# RHTO_00613 (Alpha-mannosidase, glycoside hydrolase family 38 protein) in Rhodotorula toruloides

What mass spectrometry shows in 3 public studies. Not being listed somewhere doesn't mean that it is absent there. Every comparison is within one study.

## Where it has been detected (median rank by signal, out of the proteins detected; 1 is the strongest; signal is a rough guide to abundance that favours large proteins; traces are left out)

cultured cells [rank 1000 of 3000 (2 studies, 430 to 1600)]

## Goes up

Rhodotorula toruloides CBS 14 cells grown in batch bioreactor cultures under nitrogen limitation; xylose vs glucose as sole carbon source: 1.8× (n=3)
Rhodotorula toruloides cells grown on xylose in batch bioreactors; 120 h stationary phase vs 48 h exponential phase: 2.7× (n=3)
Rhodotorula toruloides cells grown on xylose in batch bioreactors; 168 h late stationary phase vs 48 h exponential phase: 2.4× (n=3)
Rhodotorula toruloides CCT 7815 cells grown in batch bioreactors in chemically defined mineral medium; xylose vs glucose as carbon source, exponential phase: 6.3× (n=2)